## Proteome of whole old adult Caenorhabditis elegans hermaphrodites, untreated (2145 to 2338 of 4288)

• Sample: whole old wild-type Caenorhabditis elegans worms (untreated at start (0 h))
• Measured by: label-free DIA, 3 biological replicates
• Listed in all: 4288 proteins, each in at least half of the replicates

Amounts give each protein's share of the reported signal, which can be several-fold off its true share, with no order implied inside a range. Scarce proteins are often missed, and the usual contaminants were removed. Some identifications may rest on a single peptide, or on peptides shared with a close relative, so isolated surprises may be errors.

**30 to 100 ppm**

| Gene name | Description |
| --- | --- |
| acs-5 | Long-chain-fatty-acid--CoA ligase |
| akt-1 | Serine/threonine-protein kinase akt-1 |
| aqp-1 | Aquaporin |
| atgp-1 | alpha-glucosidase |
| bcas-2 | Pre-mRNA-splicing factor SPF27 |
| bgal-1 | Beta-galactosidase |
| blos-2 | Biogenesis of lysosome-related organelles complex 1 subunit 2 |
| C01G8.1 | Uncharacterized protein |
| C02B10.4 | RRM domain-containing protein |
| C03A3.2 | Transmembrane protein 104 homolog |
| C08B6.8 | Probable oligoribonuclease |
| C18B12.4 | RING-type domain-containing protein |
| C18E9.5 | Conserved domain protein |
| C25H3.7 | GST_C_6 domain-containing protein |
| C30H6.8 | protein-disulfide reductase |
| C49C8.5 | Fibrinogen C-terminal domain-containing protein |
| C50F4.16 | Uridine diphosphate glucose pyrophosphatase NUDT14 |
| cdkr-3 | CDK5RAP3 protein homolog |
| CELE_F14B8.4 | Secreted protein |
| CELE_F19C7.2 | Serine protease K12H4.7 |
| CELE_F21C10.11 | Venom protein |
| CELE_F28H7.3 | Fungal lipase-type domain-containing protein |
| CELE_F30A10.14 | Saposin B-type domain-containing protein |
| CELE_F32H5.1 | Peptidase C1A papain C-terminal domain-containing protein |
| CELE_F40E10.5 | DUF148 domain-containing protein |
| CELE_F41B4.1 | ZM domain-containing protein |
| CELE_F46C5.9 | WD_REPEATS_REGION domain-containing protein |
| CELE_F49C12.9 | UBA domain-containing protein |
| CELE_F54C9.3 | Ovule protein |
| CELE_H29C22.1 | NTF2-like domain-containing protein |
| CELE_K03H1.13 | Fucose pyrophosphorylase domain-containing protein |
| CELE_M02H5.8 | 30S ribosomal protein S15 |
| CELE_M04F3.4 | EF-hand domain-containing protein |
| CELE_M05D6.2 | T-complex protein 11-like protein 1 |
| CELE_R09F10.1 | Papain family cysteine protease |
| CELE_R09F10.8 | DOMON domain-containing protein |
| CELE_R148.3 | DUF2846 domain-containing protein |
| CELE_T05H10.1 | Ubiquitin carboxyl-terminal hydrolase 47 |
| CELE_T10H9.8 | EF-hand domain-containing protein |
| CELE_T23G11.7 | Vacuolar protein sorting-associated protein VTA1 homolog |
| CELE_T25B2.2 | Uncharacterized protein |
| CELE_T25B9.1 | Aminotransferase class I/classII large domain-containing protein |
| CELE_T26E3.4 | RWD domain-containing protein |
| CELE_W02D3.12 | Succinate dehydrogenase assembly factor 4, mitochondrial |
| CELE_W04E12.7 | Nucleoside-diphosphate kinase |
| CELE_W08F4.3 | Sigma non-opioid intracellular receptor 1 |
| CELE_Y105C5A.8 | DUF19 domain-containing protein |
| CELE_Y38F2AR.12 | 5-oxoprolinase |
| CELE_Y54G11A.2 | Coiled-coil domain-containing protein 25 |
| CELE_Y69H2.3 | Follistatin-like domain-containing protein |
| CELE_Y71H2B.2 | Phosphorylated adapter RNA export protein |
| CELE_Y73F4A.3 | DOMON domain-containing protein |
| CELE_Y75B8A.7 | U3 small nucleolar ribonucleoprotein protein MPP10 |
| CELE_Y97E10AR.6 | BSD domain-containing protein |
| CELE_ZC412.4 |  |
| cerk-1 | Ceramide kinase 1 |
| cest-2.2 | Carboxylesterase type B domain-containing protein |
| cex-1 | Calexcitin-1 |
| clec-1 | C-type lectin domain-containing protein |
| clec-190 | C-type LECtin |
| clec-41 | Cubilin |
| clp-4 | Calpain clp-4 |
| cnp-2 | Calcineurin-interacting protein 2 |
| col-118 | Nematode cuticle collagen N-terminal domain-containing protein |
| col-119 | Nematode cuticle collagen N-terminal domain-containing protein |
| col-122 | Nematode cuticle collagen N-terminal domain-containing protein |
| col-49 | Cuticle collagen 49 |
| comt-3 | Catechol O-methyltransferase domain-containing protein 1 |
| cra-1 | N-terminal acetyltransferase B complex subunit NAA25 homolog |
| crn-2 | Deoxyribonuclease TATDN1 |
| csn-4 | COP9 signalosome complex subunit 4 |
| csn-6 | COP9 signalosome complex subunit 6 |
| ctsa-3.1 | Serine carboxypeptidase ctsa-3.1 |
| cyk-7 | Cytokinesis defective protein 7 |
| dao-2 | Domain of unknown function DB domain-containing protein |
| dhfr-1 | Putative dihydrofolate reductase |
| div-1 | DNA polymerase alpha subunit B |
| dod-18 | Nucleotide PPase |
| dod-24 | CUB-like domain-containing protein |
| dpy-23 | AP-2 complex subunit mu |
| ecps-1 | Proteasome component Ecm29 N-terminal domain-containing protein |
| edc-4 | FHA domain-containing protein |
| emb-4 | Intron-binding protein aquarius |
| endu-1 | Endoribonuclease endu-1 |
| erh-1 | Enhancer of rudimentary homolog |
| F09G8.7 | Uncharacterized protein F09G8.7 |
| F12F6.7 | Probable DNA polymerase delta small subunit |
| F36G3.2 | Uncharacterized protein F36G3.2 |
| F54C8.7 | Uncharacterized protein F54C8.7 |
| faah-1 | Fatty acid amide hydrolase 1 |
| fust-1 | RNA-binding protein FUS |
| gei-4 | BZIP domain-containing protein |
| gfm-1 | Elongation factor G, mitochondrial |
| glrx-21 | Glutaredoxin domain-containing protein |
| gst-10 | Glutathione S-transferase P 10 |
| haf-4 | ABC-type antigen peptide transporter |
| haf-9 | ABC-type antigen peptide transporter |
| hcp-1 | HoloCentric chromosome binding Protein |
| hda-5 | Histone deacetylase domain-containing protein |
| hil-3 | Histone H1.3 |
| hipr-1 | Huntington interacting protein related 1 |
| hmg-12 | High mobility group protein hmg-12 |
| hrpf-2 | RRM domain-containing protein |
| hum-4 | Myosin motor domain-containing protein |
| ilys-2 | Invertebrate-type lysozyme 2 |
| inx-12 | Innexin-12 |
| lonp-1 | Lon protease homolog, mitochondrial |
| lpr-5 | LiPocalin-Related protein |
| lrp-1 | Low-density lipoprotein receptor-related protein |
| lsm-8 | U6 snRNA-associated Sm-like protein LSm8 |
| marg-1 | Pharyngeal MARGginal cell marker |
| mct-2 | MFS domain-containing protein |
| mct-4 | Major facilitator superfamily (MFS) profile domain-containing protein |
| mek-2 | Dual specificity mitogen-activated protein kinase kinase mek-2 |
| mfap-1 | Microfibrillar-associated protein 1 |
| mix-1 | Mitotic chromosome and X-chromosome-associated protein mix-1 |
| mrpl-17 | Large ribosomal subunit protein bL17m |
| mrpl-55 | 39S ribosomal protein L55, mitochondrial |
| mtx-2 | Metaxin-2 homolog |
| ncam-1 | Immunoglobulin domain-containing protein F02G3.1 |
| ncbp-1 | Nuclear cap-binding protein subunit 1 |
| nduf-2.2 | Complex I-49kD |
| nep-1 | Neprilysin-1 |
| npp-19 | Nucleoporin NUP35 |
| npp-4 | Nucleoporin p58/p45 |
| ntl-3 | Not3 domain-containing protein |
| oaz-1 | Ornithine decarboxylase antizyme |
| pamn-1 | Probable peptidyl-glycine alpha-amidating monooxygenase pamn-1 |
| pcp-3 | Peptidase S28 |
| pcyt-2.1 | ethanolamine-phosphate cytidylyltransferase |
| pdpr-1 | DAO domain-containing protein |
| pezo-1 | Piezo-type mechanosensitive ion channel component 1 |
| pfd-5 | Probable prefoldin subunit 5 |
| pgp-8 | p-GlycoProtein related |
| plag-15 | PhosphoLipase A2 Group |
| pptr-2 | Serine/threonine protein phosphatase 2A regulatory subunit |
| ptr-24 | SSD domain-containing protein |
| pud-3 | 5C820 |
| rab-10 | Ras-related protein Rab-10 |
| rad-8 | Reticulon-4-interacting protein 1, mitochondrial |
| rbm-39 | RRM domain-containing protein |
| rde-4 | DRBM domain-containing protein |
| repo-1 | Splicing factor 3A subunit 2 |
| rmd-1 | Regulator of microtubule dynamics protein 1 |
| rpac-19 | Probable DNA-directed RNA polymerases I and III subunit RPAC2 |
| rpb-8 | Probable DNA-directed RNA polymerases I, II, and III subunit RPABC3 |
| rsd-3 | ENTH domain-containing protein |
| rskn-1 | Putative ribosomal protein S6 kinase alpha-1 |
| saps-1 | Serine/threonine-protein phosphatase 6 regulatory subunit |
| sft-4 | Surfeit locus protein 4 homolog |
| sftb-2 | PSP proline-rich domain-containing protein |
| shc-2 | SH2 domain-containing protein |
| sma-1 | Spectrin beta chain |
| smap-1 | Arf-GAP domain-containing protein |
| smc-3 | Structural maintenance of chromosomes protein 3 |
| snf-3 | Sodium- and chloride-dependent betaine transporter |
| spas-1 | Spastin homolog |
| spig-9 | Minor capsid protein |
| spon-1 | Spondin-1 |
| spp-24 | Saposin B-type domain-containing protein |
| srp-2 | Serpin domain-containing protein |
| srpa-68 | Signal recognition particle subunit SRP68 |
| stl-1 | Stomatin-like protein stl-1 |
| strl-1 | Steroidogenic acute regulatory-like protein 1 |
| tag-273 | LIM zinc-binding domain-containing protein |
| tbb-6 | Tubulin beta chain |
| tbc-14 |  |
| tdo-2 | Tryptophan 2,3-dioxygenase |
| tni-4 | Troponin I 4 |
| tpst-1 | Protein-tyrosine sulfotransferase A |
| tram-1 | Translocating chain-associated membrane protein |
| tric-1B.1 | Trimeric intracellular cation channel type 1B.1 |
| trxr-1 | Thioredoxin reductase 1 |
| ttr-21 | Transthyretin-like family protein |
| ttr-23 | TransThyretin-Related family domain |
| txdc-12.1 | Thioredoxin domain-containing protein |
| ubc-14 | Ubiquitin-conjugating enzyme E2 G2 |
| ubh-2 | Ubiquitin carboxyl-terminal hydrolase |
| unc-33 | Protein unc-33 |
| unc-59 | Septin |
| unc-96 | CRE-UNC-96 protein |
| upp-1 | Uridine and thymidine phosphorylase |
| usp-48 | Ubiquitin carboxyl-terminal hydrolase usp-48 |
| ver-3 | Tyrosine-protein kinase receptor ver-3 |
| wdfy-2 | WD repeat and FYVE domain-containing protein 2 |
| xpo-7 | Exportin-7 |
| xrn-2 | 5'-3' exoribonuclease 2 homolog |
| Y92H12BL.1 | Threonylcarbamoyladenosine tRNA methylthiotransferase |
| ZC262.2 | Uncharacterized protein ZC262.2 |
| zfp-1 | Zinc finger protein zfp-1 |
| zig-9 | Ig-like domain-containing protein |
| ZK1127.4 | Protein BCCIP homolog |
| zmp-3 | Matrix metalloproteinase-C |
| znf-622 | C2H2-type domain-containing protein |